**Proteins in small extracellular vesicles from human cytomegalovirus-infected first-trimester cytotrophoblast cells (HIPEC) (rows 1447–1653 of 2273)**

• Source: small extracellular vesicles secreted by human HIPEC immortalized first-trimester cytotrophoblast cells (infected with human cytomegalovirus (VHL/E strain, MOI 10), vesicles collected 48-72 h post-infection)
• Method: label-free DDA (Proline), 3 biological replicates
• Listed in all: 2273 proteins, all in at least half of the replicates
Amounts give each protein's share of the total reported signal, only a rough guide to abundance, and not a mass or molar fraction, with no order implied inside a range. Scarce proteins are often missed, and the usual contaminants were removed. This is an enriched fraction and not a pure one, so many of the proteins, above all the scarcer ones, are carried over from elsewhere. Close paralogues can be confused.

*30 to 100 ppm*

| gene name | matched species | known location |
| --- | --- | --- |
| ACSL1 | Homo sapiens | mitochondrion and peroxisome |
| ACTR1B | Homo sapiens | cytoplasm and cytoskeleton |
| ADAM17 | Homo sapiens | cell membrane |
| ADAR | Homo sapiens | cytoplasm and nucleus |
| AFDN | Homo sapiens | cell junction and adherens junction |
| AKR1B10 | Homo sapiens | lysosome and secreted |
| AKR1C4 | Homo sapiens | cytoplasm and cytosol |
| AKR7L | Homo sapiens |  |
| ALDH2 | Homo sapiens | mitochondrion |
| ALDH9A1 | Homo sapiens | cytoplasm and cytosol |
| ALYREF | Homo sapiens | nucleus and cytoplasm |
| ANKRD50 | Homo sapiens | endosome |
| ANLN | Homo sapiens | nucleus and cytoplasm |
| API5 | Homo sapiens | nucleus and cytoplasm |
| ARAF | Homo sapiens |  |
| ARHGEF1 | Homo sapiens | cytoplasm and membrane |
| ARHGEF2 | Homo sapiens | cytoplasm and cytoskeleton |
| ARHGEF7 | Homo sapiens | cell junction and focal adhesion |
| ARL15 | Homo sapiens |  |
| ATL2 | Homo sapiens | endoplasmic reticulum |
| ATP6V1C1 | Homo sapiens | cytoplasmic vesicle and secretory vesicle |
| AZGP1 | Homo sapiens | secreted |
| BDH1 | Homo sapiens | mitochondrion |
| BLVRA | Homo sapiens | cytoplasm and cytosol |
| CALHM2 | Homo sapiens | cell membrane |
| CAVIN3 | Homo sapiens | cytoplasm and membrane |
| CCDC25 | Homo sapiens | cell membrane and endomembrane system |
| CCDC50 | Homo sapiens | cytoplasm |
| CDC23 | Homo sapiens |  |
| CNOT1 | Homo sapiens | cytoplasm and p-body |
| COMT | Homo sapiens | cytoplasm and cell membrane |
| COPS8 | Homo sapiens | cytoplasm and nucleus |
| COPZ1 | Homo sapiens | cytoplasm and Golgi |
| CST1 | Homo sapiens | secreted |
| CTNNA2 | Homo sapiens | cell membrane and cytoplasm |
| CUL2 | Homo sapiens | nucleus |
| CYC1 | Homo sapiens | mitochondrion |
| CYFIP2 | Homo sapiens | cytoplasm and nucleus |
| DCAF7 | Homo sapiens | cytoplasm and nucleus |
| DDAH2 | Homo sapiens | cytoplasm and mitochondrion |
| DNM3 | Homo sapiens | cytoplasm and cytoskeleton |
| DPYSL3 | Homo sapiens | cytoplasm and cell projection |
| DRG1 | Homo sapiens | nucleus and cytoplasm |
| DYNLL1 | Homo sapiens | cytoplasm and cytoskeleton |
| EEF1A2 | Homo sapiens | endoplasmic reticulum |
| EEF1E1 | Homo sapiens | cytoplasm and cytosol |
| EGFR | Homo sapiens | cell membrane and endoplasmic reticulum |
| EIF3J | Homo sapiens | cytoplasm |
| EIF4G3 | Homo sapiens |  |
| EMC1 | Homo sapiens | endoplasmic reticulum |
| EMC7 | Homo sapiens | endoplasmic reticulum |
| EMG1 | Homo sapiens | nucleus and nucleolus |
| EPHB3 | Homo sapiens | cell membrane and cell projection |
| ERGIC3 | Homo sapiens | endoplasmic reticulum and Golgi |
| ERLIN1 | Homo sapiens | endoplasmic reticulum |
| ERP44 | Homo sapiens | endoplasmic reticulum |
| ETFB | Homo sapiens | mitochondrion |
| EXOC1 | Homo sapiens | midbody and midbody ring |
| FABP4 | Homo sapiens | cytoplasm and nucleus |
| FHL3 | Homo sapiens | nucleus and cytoplasm |
| FUBP3 | Homo sapiens | nucleus |
| FZD2 | Homo sapiens | membrane and cell membrane |
| GABARAPL2 | Homo sapiens | cytoplasmic vesicle and autophagosome |
| GIT2 | Homo sapiens |  |
| GLS | Homo sapiens | mitochondrion and cytoplasm |
| GNG12 | Homo sapiens | cell membrane |
| GNPNAT1 | Homo sapiens | Golgi and endosome membrane |
| GOLT1B | Homo sapiens | Golgi |
| GORASP2 | Homo sapiens | Golgi and endoplasmic reticulum |
| GPD1L | Homo sapiens | cytoplasm |
| GRK6 | Homo sapiens | membrane |
| GTF2I | Homo sapiens | cytoplasm and nucleus |
| H3-3A | Homo sapiens | nucleus and chromosome |
| HAGH | Homo sapiens | mitochondrion and cytoplasm |
| HAT1 | Homo sapiens | nucleus and mitochondrion |
| HDAC1 | Homo sapiens | nucleus |
| HECTD1 | Homo sapiens |  |
| HP1BP3 | Homo sapiens | nucleus and chromosome |
| HSP90AB4P | Homo sapiens | cytoplasm |
| HSPA14 | Homo sapiens | cytoplasm and cytosol |
| IDH3A | Homo sapiens | mitochondrion |
| IFT46 | Homo sapiens | cytoplasm and cytoskeleton |
| IFT56 | Homo sapiens | cell projection and cilium |
| IFT80 | Homo sapiens | cytoplasm and cytoskeleton |
| IMPDH1 | Homo sapiens | cytoplasm and nucleus |
| ITGB5 | Homo sapiens | cell membrane |
| KIF14 | Homo sapiens | nucleus and cytoplasm |
| KIF20A | Homo sapiens | Golgi and cytoplasm |
| KPNA4 | Homo sapiens | cytoplasm and nucleus |
| LAMP1 | Homo sapiens | lysosome and endosome membrane |
| LDOC1 | Homo sapiens | nucleus |
| LPL | Homo sapiens | cell membrane and secreted |
| LPP | Homo sapiens | nucleus and cytoplasm |
| LRPPRC | Homo sapiens | mitochondrion and nucleus |
| LRRC8C | Homo sapiens | cell membrane and endoplasmic reticulum |
| LSM8 | Homo sapiens | nucleus |
| LTA4H | Homo sapiens | cytoplasm |
| LYPLA2 | Homo sapiens | cytoplasm |
| MAP2K3 | Homo sapiens |  |
| MAPK3 | Homo sapiens | cytoplasm and nucleus |
| MAT2B | Homo sapiens |  |
| METAP1 | Homo sapiens | cytoplasm |
| MMS19 | Homo sapiens | nucleus and cytoplasm |
| NAE1 | Homo sapiens | cell membrane |
| NCLN | Homo sapiens | endoplasmic reticulum |
| NCS1 | Homo sapiens | Golgi and postsynaptic density |
| NCSTN | Homo sapiens | membrane and cytoplasmic vesicle membrane |
| NDRG3 | Homo sapiens |  |
| NMT1 | Homo sapiens | cytoplasm and cytosol |
| NOLC1 | Homo sapiens | nucleus and nucleolus |
| NPC1 | Homo sapiens | late endosome membrane and lysosome |
| NSDHL | Homo sapiens | endoplasmic reticulum and lipid droplet |
| NT5C3B | Homo sapiens | cytoplasm |
| NTMT1 | Homo sapiens | nucleus |
| NUDCD2 | Homo sapiens | chromosome and centromere |
| NUDT5 | Homo sapiens | nucleus |
| NXF1 | Homo sapiens | nucleus and nucleoplasm |
| OSBP | Homo sapiens | cytoplasm and cytosol |
| OTUD7B | Homo sapiens | cytoplasm and nucleus |
| PARP1 | Homo sapiens | chromosome and nucleus |
| PDAP1 | Homo sapiens |  |
| PEF1 | Homo sapiens | cytoplasm and endoplasmic reticulum |
| PFDN2 | Homo sapiens | nucleus and cytoplasm |
| PGLS | Homo sapiens | cytoplasm |
| PGM3 | Homo sapiens |  |
| PIP5K1A | Homo sapiens | cell membrane and cytoplasm |
| PITPNA | Homo sapiens | cytoplasm and nucleus |
| PLCD3 | Homo sapiens | membrane and cytoplasm |
| PLEK | Homo sapiens |  |
| PLEKHO2 | Homo sapiens |  |
| PLK1 | Homo sapiens | nucleus and chromosome |
| POLD1 | Homo sapiens | nucleus |
| POSTN | Homo sapiens | Golgi and secreted |
| PPP1R12A | Homo sapiens | cytoplasm and cytoskeleton |
| PPP3CA | Homo sapiens | cytoplasm and cell membrane |
| PPP5C | Homo sapiens | nucleus and cytoplasm |
| PPP6R3 | Homo sapiens | cytoplasm and nucleus |
| PRAF2 | Homo sapiens | endosome membrane |
| PRKACA | Homo sapiens | cytoplasm and cell membrane |
| PRKCSH | Homo sapiens | endoplasmic reticulum |
| PRPSAP1 | Homo sapiens |  |
| PSMD10 | Homo sapiens | cytoplasm and nucleus |
| PTMA | Homo sapiens | nucleus |
| PTPA | Homo sapiens | cytoplasm and nucleus |
| PTPRF | Homo sapiens | membrane |
| PUF60 | Homo sapiens | nucleus |
| QBK84419.1 | Human betaherpesvirus 5 |  |
| RAB11A | Homo sapiens | cell membrane and endosome membrane |
| RAB22A | Homo sapiens | endosome membrane and cell membrane |
| RAB24 | Homo sapiens | cytoplasm and cytosol |
| RAB27A | Homo sapiens | membrane and melanosome |
| RAB3D | Homo sapiens | cell membrane |
| RAC3 | Homo sapiens | cytoplasm and endomembrane system |
| RAD23A | Homo sapiens | nucleus |
| RALB | Homo sapiens | cell membrane and midbody |
| RAP1GDS1 | Homo sapiens | cytoplasm and cytosol |
| RECK | Homo sapiens | cell membrane |
| RND3 | Homo sapiens | Golgi |
| RNMT | Homo sapiens | nucleus |
| RRAGA | Homo sapiens | cytoplasm and nucleus |
| RTCA | Homo sapiens | nucleus and nucleoplasm |
| SCRIB | Homo sapiens | cell membrane and cell junction |
| SEC24D | Homo sapiens | cytoplasmic vesicle and copii-coated vesicle membrane |
| SEC62 | Homo sapiens | endoplasmic reticulum |
| SEPHS1 | Homo sapiens | cell membrane and nucleus |
| SEPTIN10 | Homo sapiens | cytoplasm and cytoskeleton |
| SF1 | Homo sapiens | nucleus |
| SF3B4 | Homo sapiens | nucleus |
| SHC1 | Homo sapiens | cytoplasm and cell junction |
| SLC16A1 | Homo sapiens | cell membrane and basolateral cell membrane |
| SLC16A3 | Homo sapiens | cell membrane and basolateral cell membrane |
| SLC7A1 | Homo sapiens | cell membrane |
| SLC7A2 | Homo sapiens | cell membrane |
| SLK | Homo sapiens | cytoplasm |
| SLMAP | Homo sapiens | cell membrane and sarcolemma |
| SNRNP40 | Homo sapiens | nucleus |
| SNRPF | Homo sapiens | cytoplasm and cytosol |
| SRP54 | Homo sapiens | nucleus and cytoplasm |
| SRSF9 | Homo sapiens | nucleus |
| STK10 | Homo sapiens | cell membrane |
| STK38 | Homo sapiens | nucleus and cytoplasm |
| STOML2 | Homo sapiens | cell membrane and mitochondrion |
| STRBP | Homo sapiens | cytoplasm |
| STX2 | Homo sapiens | membrane |
| STXBP2 | Homo sapiens |  |
| TCERG1 | Homo sapiens | nucleus |
| TECR | Homo sapiens | endoplasmic reticulum |
| TES | Homo sapiens | cytoplasm and cell junction |
| TMA7 | Homo sapiens |  |
| TMED1 | Homo sapiens | cell membrane and endoplasmic reticulum |
| TNPO2 | Homo sapiens | cytoplasm and nucleus |
| TOM1 | Homo sapiens | cytoplasm and endosome membrane |
| TOP1 | Homo sapiens | nucleus and nucleolus |
| TRIP10 | Homo sapiens | cytoplasm and cytoskeleton |
| TTC7B | Homo sapiens | cytoplasm and cytosol |
| TTYH3 | Homo sapiens | cell membrane |
| TWF2 | Homo sapiens | cytoplasm and cytoskeleton |
| U2SURP | Homo sapiens | nucleus |
| UBQLN2 | Homo sapiens | cytoplasm and nucleus |
| ULK3 | Homo sapiens | cytoplasm |
| VPS16 | Homo sapiens | late endosome membrane and lysosome |
| VPS26B | Homo sapiens | cytoplasm and membrane |
| VPS52 | Homo sapiens | Golgi and endosome membrane |
| WBP2 | Homo sapiens | cytoplasm and nucleus |
| WDR5 | Homo sapiens | nucleus |
| WIPF2 | Homo sapiens | cytoplasm and cytoskeleton |
| ZFAND2B | Homo sapiens | endoplasmic reticulum |